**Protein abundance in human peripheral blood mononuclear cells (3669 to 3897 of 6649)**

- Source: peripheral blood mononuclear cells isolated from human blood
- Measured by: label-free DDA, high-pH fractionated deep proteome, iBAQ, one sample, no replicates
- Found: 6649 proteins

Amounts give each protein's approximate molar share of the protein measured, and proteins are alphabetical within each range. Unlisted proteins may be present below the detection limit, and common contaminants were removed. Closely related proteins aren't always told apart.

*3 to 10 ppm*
- ABCB6, ATP-binding cassette sub-family B member 6
- ABR, Active breakpoint cluster region-related protein
- ACAD8, Isobutyryl-CoA dehydrogenase, mitochondrial
- ADAP1, Arf-GAP with dual PH domain-containing protein 1
- ADNP, Activity-dependent neuroprotector homeobox protein
- AGT, Angiotensinogen
- AP4S1, AP-4 complex subunit sigma-1
- AQR, RNA helicase aquarius
- ARK2N, Protein ARK2N
- BANK1, B-cell scaffold protein with ankyrin repeats
- BCR, Breakpoint cluster region protein
- BDH1, D-beta-hydroxybutyrate dehydrogenase, mitochondrial
- BGN, Biglycan
- BLOC1S3, Biogenesis of lysosome-related organelles complex 1 subunit 3
- BTN3A2, Butyrophilin subfamily 3 member A2
- BYSL, Bystin
- C4orf33, UPF0462 protein C4orf33
- CA5B, Carbonic anhydrase 5B, mitochondrial
- CAPN7, Calpain-7
- CASP8, Caspase-8
- CCZ1/CCZ1B, Vacuolar fusion protein CCZ1 homolog
- CD38, ADP-ribosyl cyclase/cyclic ADP-ribose hydrolase 1
- CD4, T-cell surface glycoprotein CD4
- CDC40, Pre-mRNA-processing factor 17
- CHAMP1, Chromosome alignment-maintaining phosphoprotein 1
- CHUK, Inhibitor of nuclear factor kappa-B kinase subunit alpha
- CLCC1, Chloride channel CLIC-like protein 1
- CLCN3, H(+)/Cl(-) exchange transporter 3
- CLPTM1, Putative lipid scramblase CLPTM1
- COMMD5, COMM domain-containing protein 5
- COQ8A, Atypical kinase COQ8A, mitochondrial
- COX15, Heme A synthase COX15
- CPSF1, Cleavage and polyadenylation specificity factor subunit 1
- CPSF2, Cleavage and polyadenylation specificity factor subunit 2
- CRBN, Protein cereblon
- CRELD2, Protein disulfide isomerase CRELD2
- CTDP1, RNA polymerase II subunit A C-terminal domain phosphatase
- CTNND1, Catenin delta-1
- CXXC1, CXXC-type zinc finger protein 1
- CYTH2, Cytohesin-2
- DAGLB, Diacylglycerol lipase-beta
- DAP3, Small ribosomal subunit protein mS29
- DCAF1, DDB1- and CUL4-associated factor 1
- DDX47, Probable ATP-dependent RNA helicase DDX47
- DDX60, Probable ATP-dependent RNA helicase DDX60
- DHX30, ATP-dependent RNA helicase DHX30
- DNAJC2, DnaJ homolog subfamily C member 2
- DNMT1, DNA (cytosine-5)-methyltransferase 1
- DNTTIP1, Deoxynucleotidyltransferase terminal-interacting protein 1
- DOCK5, Dedicator of cytokinesis protein 5
- DPY19L1, Protein C-mannosyl-transferase DPY19L1
- EIF2B5, Translation initiation factor eIF2B subunit epsilon
- ELP1, Elongator complex protein 1
- EMC10, ER membrane protein complex subunit 10
- EPHX2, Bifunctional epoxide hydrolase 2
- ERLEC1, Endoplasmic reticulum lectin 1
- EXOSC2, Exosome complex component RRP4
- EXOSC9, Exosome complex component RRP45
- FBXO4, F-box only protein 4
- FHL3, Four and a half LIM domains protein 3
- FLAD1, FAD synthase
- FNBP1L, Formin-binding protein 1-like
- FRMD8, FERM domain-containing protein 8
- FRYL, Protein furry homolog-like
- FYTTD1, UAP56-interacting factor
- GSTM4, Glutathione S-transferase Mu 4
- HDAC6, Protein deacetylase HDAC6
- HEXIM1, Protein HEXIM1
- HIDE1, Protein HIDE1
- HK2, Hexokinase-2
- ICAM1, Intercellular adhesion molecule 1
- IFIT3, Interferon-induced protein with tetratricopeptide repeats 3
- IFNGR1, Interferon gamma receptor 1
- IGFALS, Insulin-like growth factor-binding protein complex acid labile subunit
- IGSF6, Immunoglobulin superfamily member 6
- IL4I1, L-amino-acid oxidase
- INTS14, Integrator complex subunit 14
- INTS3, Integrator complex subunit 3
- INTS5, Integrator complex subunit 5
- IRAK3, Interleukin-1 receptor-associated kinase 3
- ISCA1, Iron-sulfur cluster assembly 1 homolog, mitochondrial
- ISOC2, Isochorismatase domain-containing protein 2
- ITGA5, Integrin alpha-5
- ITPKB, Inositol-trisphosphate 3-kinase B
- KIAA0930, Uncharacterized protein KIAA0930
- KYNU, Kynureninase
- LIN7C, Protein lin-7 homolog C
- LRCH1, Leucine-rich repeat and calponin homology domain-containing protein 1
- LRRC8D, Volume-regulated anion channel subunit LRRC8D
- MAN2A1, Alpha-mannosidase 2
- MAP1LC3B/MAP1LC3B2/MAP1LC3A, Microtubule-associated protein 1 light chain 3 beta
- MAP3K7, Mitogen-activated protein kinase kinase kinase 7
- MAP7D1, MAP7 domain-containing protein 1
- MBLAC2, Acyl-coenzyme A thioesterase MBLAC2
- MBOAT2, Membrane-bound glycerophospholipid O-acyltransferase 2
- MCCC1, Methylcrotonoyl-CoA carboxylase subunit alpha, mitochondrial
- ME1, NADP-dependent malic enzyme
- MED28, Mediator of RNA polymerase II transcription subunit 28
- MEF2D, Myocyte-specific enhancer factor 2D
- MGAT2, Alpha-1,6-mannosyl-glycoprotein 2-beta-N-acetylglucosaminyltransferase
- MIA3, Transport and Golgi organization protein 1 homolog
- MIER1, Mesoderm induction early response protein 1
- MMAA, Methylmalonic aciduria type A protein, mitochondrial
- MON1B, Vacuolar fusion protein MON1 homolog B
- MRPL1, Large ribosomal subunit protein uL1m
- MRPL14, Large ribosomal subunit protein uL14m
- MRPL2, Large ribosomal subunit protein uL2m
- MRPL55, Large ribosomal subunit protein mL55
- MTCH1, Mitochondrial carrier homolog 1
- MVD, Diphosphomevalonate decarboxylase
- NELFCD, Negative elongation factor C/D
- NEMF, Ribosome quality control complex subunit NEMF
- NMNAT3, Nicotinamide/nicotinic acid mononucleotide adenylyltransferase 3
- NSL1, Kinetochore-associated protein NSL1 homolog
- NUB1, NEDD8 ultimate buster 1
- NUBP2, Cytosolic Fe-S cluster assembly factor NUBP2
- NUDT16L1, Tudor-interacting repair regulator protein
- NUP85, Nuclear pore complex protein Nup85
- OGFRL1, Opioid growth factor receptor-like protein 1
- OSBPL11, Oxysterol-binding protein-related protein 11
- PARP14, Protein mono-ADP-ribosyltransferase PARP14
- PEAR1, Platelet endothelial aggregation receptor 1
- PELP1, Proline-, glutamic acid- and leucine-rich protein 1
- PHAX, Phosphorylated adapter RNA export protein
- PI4K2A, Phosphatidylinositol 4-kinase type 2-alpha
- PIK3AP1, Phosphoinositide 3-kinase adapter protein 1
- PLCG1, 1-phosphatidylinositol 4,5-bisphosphate phosphodiesterase gamma-1
- PLD3, 5'-3' exonuclease PLD3
- PLEKHF1, Pleckstrin homology domain-containing family F member 1
- PLSCR1, Phospholipid scramblase 1
- POU2F1/POU2F3, POU domain, class 2, transcription factor 1
- PPP3CB, Serine/threonine-protein phosphatase 2B catalytic subunit beta isoform
- PPP6R2, Serine/threonine-protein phosphatase 6 regulatory subunit 2
- PREX1, Phosphatidylinositol 3,4,5-trisphosphate-dependent Rac exchanger 1 protein
- PRKACA, cAMP-dependent protein kinase catalytic subunit alpha
- PRKRIP1, PRKR-interacting protein 1
- PRPF3, U4/U6 small nuclear ribonucleoprotein Prp3
- PSPH, Phosphoserine phosphatase
- PTCD1/ATP5MF, Pentatricopeptide repeat-containing protein 1, mitochondrial
- PTRH2, Peptidyl-tRNA hydrolase 2, mitochondrial
- PUDP, Pseudouridine-5'-phosphatase
- PYCR3, Pyrroline-5-carboxylate reductase 3
- RAB22A, Ras-related protein Rab-22A
- RAB33A, Ras-related protein Rab-33A
- RABGAP1L, Rab GTPase-activating protein 1-like
- RALBP1, RalA-binding protein 1
- RAP2A, Ras-related protein Rap-2a
- RBBP9, Serine hydrolase RBBP9
- RBMS1/RBMS2, RNA-binding motif, single-stranded-interacting protein 1
- RBP7, Retinoid-binding protein 7
- REPS2, RalBP1-associated Eps domain-containing protein 2
- RETREG3, Reticulophagy regulator 3
- RIOX1, Ribosomal oxygenase 1
- RNF40, E3 ubiquitin-protein ligase BRE1B
- RPS6KA4, Ribosomal protein S6 kinase alpha-4
- RRP1, Ribosomal RNA processing protein 1 homolog A
- RRP12, RRP12-like protein
- RRP9, U3 small nucleolar RNA-interacting protein 2
- RRS1, Ribosome biogenesis regulatory protein homolog
- SAMD14, Sterile alpha motif domain-containing protein 14
- SAP30BP, SAP30-binding protein
- SCAF11, Protein SCAF11
- SEL1L, Protein sel-1 homolog 1
- SEMA4A, Semaphorin-4A
- SEPHS2, Selenide, water dikinase 2
- SFSWAP, Splicing factor, suppressor of white-apricot homolog
- SGPL1, Sphingosine-1-phosphate lyase 1
- SH2D1B, SH2 domain-containing protein 1B
- SIGLEC7, Sialic acid-binding Ig-like lectin 7
- SIRPB1, Signal-regulatory protein beta-1
- SLAMF6, SLAM family member 6
- SLC12A9, Solute carrier family 12 member 9
- SLC16A1, Monocarboxylate transporter 1
- SLC25A13, Electrogenic aspartate/glutamate antiporter SLC25A13, mitochondrial
- SLC27A1, Long-chain fatty acid transport protein 1
- SLC27A3, Long-chain fatty acid transport protein 3
- SLC30A1, Proton-coupled zinc antiporter SLC30A1
- SLC35B1, Solute carrier family 35 member B1
- SMAD4, Mothers against decapentaplegic homolog 4
- SNX30, Sorting nexin-30
- SP3, Transcription factor Sp3
- SPG21, Maspardin
- SPRYD3, SPRY domain-containing protein 3
- SRA1, Steroid receptor RNA activator 1
- SREK1IP1, Protein SREK1IP1
- SSH3, Protein phosphatase Slingshot homolog 3
- SULT1B1, Sulfotransferase 1B1
- SYMPK, Symplekin
- SYNE2, Nesprin-2
- SYNRG, Synergin gamma
- TAF7, Transcription initiation factor TFIID subunit 7
- TANK, TRAF family member-associated NF-kappa-B activator
- TBC1D1, TBC1 domain family member 1
- TBCD, Tubulin-specific chaperone D
- THEM6, Protein THEM6
- TIGAR, Fructose-2,6-bisphosphatase TIGAR
- TMCC3, Transmembrane and coiled-coil domain protein 3
- TMED3, Transmembrane emp24 domain-containing protein 3
- TNIP1, TNFAIP3-interacting protein 1
- TOM1L1, TOM1-like protein 1
- TOMM5, Mitochondrial import receptor subunit TOM5 homolog
- TOR1A, Torsin-1A
- TP53BP1, TP53-binding protein 1
- TPRKB, EKC/KEOPS complex subunit TPRKB
- TRABD, TraB domain-containing protein
- TRAPPC13, Trafficking protein particle complex subunit 13
- TRAPPC2/TRAPPC2B, Trafficking protein particle complex subunit 2
- TRAPPC9, Trafficking protein particle complex subunit 9
- TREX1, Three-prime repair exonuclease 1
- TRIM22, E3 ubiquitin-protein ligase TRIM22
- TRIM26, Tripartite motif-containing protein 26
- TRIP4, Activating signal cointegrator 1
- TTC38, Tetratricopeptide repeat protein 38
- TUBB4A, Tubulin beta-4A chain
- TUBGCP2, Gamma-tubulin complex component 2
- TUBGCP3, Gamma-tubulin complex component 3
- UBE3A, Ubiquitin-protein ligase E3A
- UNK, RING finger protein unkempt homolog
- UQCC1, Ubiquinol-cytochrome c reductase complex assembly factor 1
- URI1, Unconventional prefoldin RPB5 interactor 1
- UXS1, UDP-glucuronic acid decarboxylase 1
- VPS18, Vacuolar protein sorting-associated protein 18 homolog
- VPS33B, Vacuolar protein sorting-associated protein 33B
- VPS52, Vacuolar protein sorting-associated protein 52 homolog
- WDR91, WD repeat-containing protein 91
- YBX3/YBX2, Y-box-binding protein 3
- YIPF6, Protein YIPF6
- ZC3H14, Zinc finger CCCH domain-containing protein 14
- ZC3H7A, Zinc finger CCCH domain-containing protein 7A